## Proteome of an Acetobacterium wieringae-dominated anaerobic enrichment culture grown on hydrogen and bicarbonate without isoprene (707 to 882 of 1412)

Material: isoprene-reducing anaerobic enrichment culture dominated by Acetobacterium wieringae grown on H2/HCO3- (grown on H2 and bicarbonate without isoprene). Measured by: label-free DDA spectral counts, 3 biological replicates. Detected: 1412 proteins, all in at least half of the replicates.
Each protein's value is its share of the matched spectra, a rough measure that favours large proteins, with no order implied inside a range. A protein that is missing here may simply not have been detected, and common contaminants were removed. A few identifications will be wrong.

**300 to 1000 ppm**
gene_name	protein_id	protein	matched_species
accC	A0A5D0WRY6	biotin carboxylase	Acetobacterium wieringae
accC	A0ABV9GXR2	Biotin carboxylase	Comamonas nitrativorans
ACFO3A_01665	A0ABV9GSB1	TRAP transporter substrate-binding protein	Comamonas nitrativorans
ACFO3A_02150	A0ABV9GVE0	Catalase	Comamonas nitrativorans
ACFO3A_03620	A0ABV9GSW9	Acyl-CoA synthetase	Comamonas nitrativorans
ACFO3A_03810	A0ABV9GW85	Acetyl-CoA C-acetyltransferase	Comamonas nitrativorans
ACFO3A_10040	A0ABV9GYC7	Superoxide dismutase	Comamonas nitrativorans
ACFO3A_10275	A0ABV9GWN8	Winged helix-turn-helix transcriptional regulator	Comamonas nitrativorans
ACFO3A_10540	A0ABV9H0D2	Fumarate hydratase class I	Comamonas nitrativorans
ACFO3A_12065	A0ABV9H1Q0	Aminotransferase	Comamonas nitrativorans
ACFO3A_12135	A0ABV9GZH4	Acetolactate synthase	Comamonas nitrativorans
ACWI_00760	A0A1F2PM43	Ribonuclease	Acetobacterium wieringae
ACWI_02260	A0A1F2PMZ4	Uncharacterized protein	Acetobacterium wieringae
ACWI_06480	A0A1F2PKH1	Helix-turn-helix domain-containing protein	Acetobacterium wieringae
ACWI_07340	A0A1F2PM04	DUF1667 domain-containing protein	Acetobacterium wieringae
ACWI_08350	A0A1F2PK07	Phosphoenolpyruvate hydrolase family protein	Acetobacterium wieringae
ACWI_11120	A0A1F2PJ75	Uncharacterized protein	Acetobacterium wieringae
ACWI_25110	A0A1F2PG78	GatB/YqeY domain-containing protein	Acetobacterium wieringae
ACWI_25700	A0A1F2PF74	DUF7973 domain-containing protein	Acetobacterium wieringae
ACWI_25800	A0A1F2PF84	Anti-sigma factor antagonist	Acetobacterium wieringae
ACWI_27680	A0A1F2PDY3	Twitching motility protein PilT	Acetobacterium wieringae
ACWI_27710	A0A1F2PEE6	DegV domain-containing protein	Acetobacterium wieringae
ACWI_31570	A0A1F2PD17	Spermatogenesis-associated protein 20-like TRX domain-containing protein	Acetobacterium wieringae
arcA	A0ABY6HCH5	Arginine deiminase	Acetobacterium wieringae
btrV	A0A1F2PGQ3	Anti-sigma factor antagonist	Acetobacterium wieringae
carB	A0ABV9GZA0	Carbamoyl phosphate synthase large chain	Comamonas nitrativorans
cbiH	A0A1F2PLE8	Precorrin-3B C(17)-methyltransferase	Acetobacterium wieringae
cdr_3	A0A1F2PGP4	Coenzyme A disulfide reductase	Acetobacterium wieringae
cheC	A0A1F2PGK5	CheY-P phosphatase CheC	Acetobacterium wieringae
cheD	A0A5D0WNI7	Probable chemoreceptor glutamine deamidase CheD	Acetobacterium wieringae
deoK	A0ABY6HC79	Deoxyribokinase	Acetobacterium wieringae
dnaN	A0A5D0WSL0	Beta sliding clamp	Acetobacterium wieringae
ecfT_2	A0A1F2PKC5	Energy-coupling factor transporter transmembrane protein EcfT	Acetobacterium wieringae
fbp	A0A1F2PKD9	Fructose-1,6-bisphosphatase class 3	Acetobacterium wieringae
fmt_1	A0A1F2PH94	Methionyl-tRNA formyltransferase	Acetobacterium wieringae
FXB42_00370	A0A5D0WVX5	5-bromo-4-chloroindolyl phosphate hydrolysis protein	Acetobacterium wieringae
FXB42_01830	A0A5D0WX77	NADH-quinone oxidoreductase subunit NuoF	Acetobacterium wieringae
FXB42_04285	A0A5D0WT33	MurNAc-LAA domain-containing protein	Acetobacterium wieringae
FXB42_06235	A0A5D0WS14	Polysaccharide deacetylase	Acetobacterium wieringae
FXB42_08165	A0A5D0WP80	ABC transporter ATP-binding protein	Acetobacterium wieringae
FXB42_11060	A0A5D0WKK4	Competence protein ComFB	Acetobacterium wieringae
FXB42_11585	A0A5D0WJS0	histidine kinase	Acetobacterium wieringae
FXB42_12430	A0A5D0WLG1	adenosylhomocysteine nucleosidase	Acetobacterium wieringae
FXB42_13600	A0A5D0WIE8	TIGR03960 family B12-binding radical SAM protein	Acetobacterium wieringae
FXB42_16170	A0A5D0WH40	DUF362 domain-containing protein	Acetobacterium wieringae
FXB42_16220	A0A5D0WH37	Cellulose biosynthesis cyclic di-GMP-binding regulatory protein BcsB	Acetobacterium wieringae
glmS	A0A1F2PN66	Glutamine--fructose-6-phosphate aminotransferase [isomerizing]	Acetobacterium wieringae
glnP_1	A0A1F2PGX4	Putative glutamine ABC transporter permease protein GlnP	Acetobacterium wieringae
glnP_2	A0A1F2PFM6	Amino acid ABC transporter permease	Acetobacterium wieringae
hemL	A0ABY6HIG8	Glutamate-1-semialdehyde 2,1-aminomutase	Acetobacterium wieringae
hisZ	A0A1F2PH51	ATP phosphoribosyltransferase regulatory subunit	Acetobacterium wieringae
hom	A0A1F2PH72	Homoserine dehydrogenase	Acetobacterium wieringae
hprK	A0A5D0WPD7	HPr kinase/phosphorylase	Acetobacterium wieringae
hsdR	A0ABY6HCT9	Type I restriction-modification system endonuclease	Acetobacterium wieringae
I6G66_29360	A0A080NN84	50S ribosomal protein L31	Delftia acidovorans
ilvN	A0ABV9GXM8	Acetolactate synthase small subunit	Comamonas nitrativorans
ispD	A0ABY6HJE5	2-C-methyl-D-erythritol 4-phosphate cytidylyltransferase	Acetobacterium wieringae
LNN31_00095	A0ABY6HEJ1	ABC transporter substrate-binding protein	Acetobacterium wieringae
LNN31_01510	A0ABY6HI82	Iron-containing alcohol dehydrogenase	Acetobacterium wieringae
LNN31_01815	A0ABY6HFD9	DUF523 domain-containing protein	Acetobacterium wieringae
LNN31_01875	A0ABY6HFA5	ATP-binding cassette domain-containing protein	Acetobacterium wieringae
LNN31_01895	A0ABY6HFF2	Hydantoinase/oxoprolinase family protein	Acetobacterium wieringae
LNN31_02295	A0ABY6HFM5	Glycosyltransferase	Acetobacterium wieringae
LNN31_03090	A0ABY6HG30	PTS glucitol/sorbitol transporter subunit IIB	Acetobacterium wieringae
LNN31_03115	A0ABY6HGP0	Dihydrolipoamide acetyltransferase component of pyruvate dehydrogenase complex	Acetobacterium wieringae
LNN31_04095	A0ABY6HGE7	Putative gluconeogenesis factor	Acetobacterium wieringae
LNN31_04960	A0ABY6HK44	S41 family peptidase	Acetobacterium wieringae
LNN31_05015	A0ABY6HH07	DegV family protein	Acetobacterium wieringae
LNN31_06495	A0ABY6HJL6	DUF3862 domain-containing protein	Acetobacterium wieringae
LNN31_06510	A0ABY6HHR2	Polymer-forming cytoskeletal protein	Acetobacterium wieringae
LNN31_06710	A0ABY6HL04	site-specific DNA-methyltransferase (adenine-specific)	Acetobacterium wieringae
LNN31_07295	A0ABY6HI60	Methyl-accepting chemotaxis protein	Acetobacterium wieringae
LNN31_08025	A0ABY6HIJ0	FAD-dependent oxidoreductase	Acetobacterium wieringae
LNN31_08470	A0ABY6HJ81	SAVED domain-containing protein	Acetobacterium wieringae
LNN31_08730	A0ABY6HIW8	Branched-chain-amino-acid aminotransferase	Acetobacterium wieringae
LNN31_09490	A0ABY6H970	Probable nitronate monooxygenase	Acetobacterium wieringae
LNN31_10250	A0ABY6HC75	DUF3298 domain-containing protein	Acetobacterium wieringae
LNN31_10750	A0ABY6H9U9	ATP-binding protein	Acetobacterium wieringae
LNN31_11350	A0ABY6HCS3	Ferredoxin	Acetobacterium wieringae
LNN31_13295	A0ABY6HDX1	Putative pyruvate, phosphate dikinase regulatory protein	Acetobacterium wieringae
LNN31_14810	A0ABY6HC74	Ferritin family protein	Acetobacterium wieringae
LNN31_14830	A0ABY6HC15	ABC transporter ATP-binding protein	Acetobacterium wieringae
LNN31_14945	A0ABY6HC39	DUF1292 domain-containing protein	Acetobacterium wieringae
LNN31_15015	A0ABY6HC71	NAD(P)/FAD-dependent oxidoreductase	Acetobacterium wieringae
LNN31_15675	A0ABY6HCV7	Lactate utilization protein	Acetobacterium wieringae
LNN31_16060	A0ABY6HCX8	SHOCT domain-containing protein	Acetobacterium wieringae
LNN31_16415	A0ABY6HCY8	CotH kinase family protein	Acetobacterium wieringae
LNN31_16980	A0ABY6HD87	Diguanylate cyclase	Acetobacterium wieringae
LNN31_17520	A0ABY6HDF2	Rubrerythrin family protein	Acetobacterium wieringae
LNN31_17725	A0ABY6HDU3	Nitroreductase family protein	Acetobacterium wieringae
mdeA_1	A0A1F2PJU4	Methionine gamma-lyase	Acetobacterium wieringae
metH_8	A0A1F2PJU0	Corrinoid protein	Acetobacterium wieringae
mfd	A0A5D0WJI2	Transcription-repair-coupling factor	Acetobacterium wieringae
mltG	A0A1F2PIG2	Endolytic murein transglycosylase	Acetobacterium wieringae
murG	A0ABY6HDV1	UDP-N-acetylglucosamine--N-acetylmuramyl-(pentapeptide) pyrophosphoryl-undecaprenol N-acetylglucosamine transferase	Acetobacterium wieringae
ntpB	A0A1F2PL40	V-type ATP synthase beta chain	Acetobacterium wieringae
nuoD	A0ABV9GX25	NADH-quinone oxidoreductase subunit D	Comamonas nitrativorans
nusA	A0ABV9H0B2	Transcription termination/antitermination protein NusA	Comamonas nitrativorans
pdxK	A0A1F2PF24	pyridoxal kinase	Acetobacterium wieringae
petA	A0ABV9GZG4	Ubiquinol-cytochrome c reductase iron-sulfur subunit	Comamonas nitrativorans
pomA	A0A1F2PF51	Chemotaxis protein PomA	Acetobacterium wieringae
pyrE	A0A1F2PEJ7	Orotate phosphoribosyltransferase	Acetobacterium wieringae
rbr3A	A0A1F2PDQ0	Reverse rubrerythrin-1	Acetobacterium wieringae
rimO	A0ABY6HJ71	Ribosomal protein uS12 methylthiotransferase RimO	Acetobacterium wieringae
rlmN	A0A5D0WVN6	Probable dual-specificity RNA methyltransferase RlmN	Acetobacterium wieringae
rnc	A0A1F2PLZ4	Ribonuclease 3	Acetobacterium wieringae
rplP	A0A1F2PLU3	Large ribosomal subunit protein uL16	Acetobacterium wieringae
rplV	A0A1F2PM51	Large ribosomal subunit protein uL22	Acetobacterium wieringae
rpmC	A0ABV9GVC9	Large ribosomal subunit protein uL29	Comamonas nitrativorans
rpsF	A0ABV9GWE6	Small ribosomal subunit protein bS6	Comamonas nitrativorans
rpsQ	A0ABV9GY03	Small ribosomal subunit protein uS17	Comamonas nitrativorans
rpsU	A0ABV9H030	Small ribosomal subunit protein bS21	Comamonas nitrativorans
secG	A0A1F2PK45	Protein-export membrane protein SecG	Acetobacterium wieringae
tgt	A0A1F2PKJ0	Queuine tRNA-ribosyltransferase	Acetobacterium wieringae
tmk	A0A5D0WSG9	Thymidylate kinase	Acetobacterium wieringae
trkA	A0A5D0WSY5	Trk system potassium uptake protein TrkA	Acetobacterium wieringae
trxA_2	A0A1F2PIT6	Thioredoxin	Acetobacterium wieringae
trxB	A0ABY6HH66	Thioredoxin reductase	Acetobacterium wieringae
upp	A0A1F2PC66	Uracil phosphoribosyltransferase	Acetobacterium wieringae
ybiT_3	A0A1F2PF86	ATP-binding cassette domain-containing protein	Acetobacterium wieringae

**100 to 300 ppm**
gene_name	protein_id	protein_name	matched_species
A0A1F2PIG7	A0A1F2PIG7	Bacterial transcription activator, effector binding domain	Acetobacterium wieringae
ACFO3A_06405	A0ABV9GX90	acetyl-CoA C-acyltransferase	Comamonas nitrativorans
ACFO3A_06410	A0ABV9GV18	3-hydroxyacyl-CoA dehydrogenase/enoyl-CoA hydratase family protein	Comamonas nitrativorans
ACFO3A_11970	A0ABV9GXJ9	Electron transfer flavoprotein subunit alpha/FixB family protein	Comamonas nitrativorans
ACFO3A_12360	A0ABV9GZL9	DUF883 family protein	Comamonas nitrativorans
acpP	A0A080NN88	Acyl carrier protein	Delftia acidovorans
ACWI_01900	A0A1F2PLH6	MORN repeat protein	Acetobacterium wieringae
ACWI_03190	A0A1F2PKX7	Transcriptional repressor DicA	Acetobacterium wieringae
ACWI_14870	A0A1F2PJI2	Glyoxalase-like domain protein	Acetobacterium wieringae
ACWI_27650	A0A1F2PE07	Probable transcriptional regulatory protein ACWI_27650	Acetobacterium wieringae
aspS	A0ABV9GY24	Aspartate--tRNA(Asp/Asn) ligase	Comamonas nitrativorans
clsA_1	A0A1F2PKF0	Cardiolipin synthase	Acetobacterium wieringae
cmk	A0A1F2PIP9	Cytidylate kinase	Acetobacterium wieringae
coaE_1	A0A1F2PLV2	Dephospho-CoA kinase	Acetobacterium wieringae
coaX	A0A5D0WJH4	Type III pantothenate kinase	Acetobacterium wieringae
dnaC_1	A0A1F2PKR7	DNA replication protein DnaC	Acetobacterium wieringae
eutL	A0A1F2PE57	Ethanolamine utilization microcompartment protein EutL	Acetobacterium wieringae
fba_2	A0A1F2PFC1	Class II fructose-1,6-bisphosphate aldolase	Acetobacterium wieringae
fliG	A0A1F2PLW3	Flagellar motor switch protein FliG	Acetobacterium wieringae
FXB42_00340	A0A5D0WWV1	Replication-associated recombination protein A	Acetobacterium wieringae
FXB42_04670	A0A5D0WSZ5	Alanine:cation symporter family protein	Acetobacterium wieringae
FXB42_08440	A0A5D0WPC1	Isoprenyl transferase	Acetobacterium wieringae
FXB42_09065	A0A5D0WPK2	Ribbon-helix-helix protein CopG domain-containing protein	Acetobacterium wieringae
FXB42_11790	A0A5D0WJW2	Precorrin-8X methylmutase	Acetobacterium wieringae
FXB42_14220	A0A5D0WKB7	Glycosyl hydrolase	Acetobacterium wieringae
FXB42_14320	A0A5D0WIK9	AAA domain-containing protein	Acetobacterium wieringae
FXB42_15355	A0A5D0WHJ5	Uncharacterized protein	Acetobacterium wieringae
gatB	A0A7T2S0Z3	Aspartyl/glutamyl-tRNA(Asn/Gln) amidotransferase subunit B	Delftia acidovorans
glgD	A0ABY6HF87	Glucose-1-phosphate adenylyltransferase subunit GlgD	Acetobacterium wieringae
glmM	A0A1F2PN33	Phosphoglucosamine mutase	Acetobacterium wieringae
glpR	A0A1F2PG26	DeoR/GlpR family DNA-binding transcription regulator	Acetobacterium wieringae
grpE	A0ABV9GUT5	Protein GrpE	Comamonas nitrativorans
guaB	A0ABV9GS24	Inosine-5'-monophosphate dehydrogenase	Comamonas nitrativorans
hndA_3	A0A1F2PHC5	NADP-reducing hydrogenase subunit HndA	Acetobacterium wieringae
LNN31_00505	A0ABY6HEJ2	NYN domain-containing protein	Acetobacterium wieringae
LNN31_03105	A0ABY6HIQ9	Thiamine pyrophosphate-dependent dehydrogenase E1 component subunit alpha	Acetobacterium wieringae
LNN31_05055	A0ABY6HGZ1	Flagellar hook protein FlgE	Acetobacterium wieringae
LNN31_08735	A0ABY6HIW6	DUF445 family protein	Acetobacterium wieringae
LNN31_13370	A0ABY6HBA2	histidine kinase	Acetobacterium wieringae
LNN31_14165	A0ABY6HEC3	DNA polymerase III subunit alpha	Acetobacterium wieringae
LNN31_15585	A0ABY6HCW3	Restriction endonuclease subunit S	Acetobacterium wieringae
LNN31_16935	A0ABY6HG87	Stage 0 sporulation protein A homolog	Acetobacterium wieringae
msrR	A0A1F2PNE7	LCP family protein	Acetobacterium wieringae
mutL	A0A5D0WXE6	DNA mismatch repair protein MutL	Acetobacterium wieringae
nadK	A0A1F2PKP3	NAD kinase	Acetobacterium wieringae
ndk	A0ABV9GVV1	Nucleoside diphosphate kinase	Comamonas nitrativorans
obgE	A0ABY6HIY0	GTPase Obg	Acetobacterium wieringae
pgsA	A0A1F2PFH8	CDP-diacylglycerol--glycerol-3-phosphate 3-phosphatidyltransferase	Acetobacterium wieringae
purH	A0AAJ2V9E8	Bifunctional purine biosynthesis protein PurH	Delftia acidovorans
rbr1	A0A1F2PEE8	Rubrerythrin family protein	Acetobacterium wieringae
recA	A0ABV9GU75	Protein RecA	Comamonas nitrativorans
recD2	A0A5D0WNA3	ATP-dependent RecD2 DNA helicase	Acetobacterium wieringae
rplY	A0ABV9GY94	Large ribosomal subunit protein bL25	Comamonas nitrativorans
uvsE	A0ABY6HMA4	UV DNA damage repair endonuclease UvsE	Acetobacterium wieringae
ybgF	A0ABV9GVJ0	Cell division coordinator CpoB	Comamonas nitrativorans
ytrA_3	A0A1F2PH04	GntR family transcriptional regulator	Acetobacterium wieringae